## Rmet_0758 (Alkylhydroperoxidase AhpD core:Uncharacterized peroxidase-related protein) in Cupriavidus metallidurans

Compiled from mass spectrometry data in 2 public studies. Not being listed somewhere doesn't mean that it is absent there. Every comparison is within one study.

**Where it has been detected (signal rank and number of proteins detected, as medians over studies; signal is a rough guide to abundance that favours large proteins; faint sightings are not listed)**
* cultured cells — #640 of 1900 (2 studies, 460 to 830)

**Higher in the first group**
* copper ions (3 days) vs untreated, in Cupriavidus metallidurans CH34 cells in mineral water: 2.9x (n=3)
* copper ions (4 days) vs untreated, in Cupriavidus metallidurans CH34 cells in mineral water: 2.3x (n=3)